# BP0506 – Uncharacterized protein in Bordetella pertussis [Q7VSC7]

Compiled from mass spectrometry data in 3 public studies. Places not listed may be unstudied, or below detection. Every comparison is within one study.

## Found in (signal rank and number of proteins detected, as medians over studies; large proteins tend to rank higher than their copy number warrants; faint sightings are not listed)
- cultured cells; no. 930 of 1900 (2 studies, 530 to 1300)

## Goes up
- Bordetella pertussis Tohama I cultured in Steiner-Scholte medium; iron-depleted vs iron-replete medium, wild type: 3.6× (n=4)
- Bordetella pertussis Tohama I cultured in Steiner-Scholte medium; iron-depleted vs iron-replete medium, hfq mutant: 2.6× (n=4)